## glutathione S-transferase Mu 1-like isoform X2 (LOC110260348) in Sus scrofa

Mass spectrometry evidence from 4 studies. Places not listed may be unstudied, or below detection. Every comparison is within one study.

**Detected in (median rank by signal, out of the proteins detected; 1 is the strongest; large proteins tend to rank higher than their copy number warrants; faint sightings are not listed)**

* lung — no. 540 of 2400 (1 study)
* lung upper lobe — no. 1200 of 2900 (1 study)
* lung lower lobe — no. 1300 of 3200 (1 study)
* airway leukocytes — no. 1300 of 2400 (1 study)

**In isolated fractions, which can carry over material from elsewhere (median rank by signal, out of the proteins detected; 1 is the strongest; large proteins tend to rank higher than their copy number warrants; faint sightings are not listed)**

* liver, microsomes — no. 140 of 1600 (1 study)
* seminal plasma, extracellular vesicles — no. 340 of 1800 (1 study)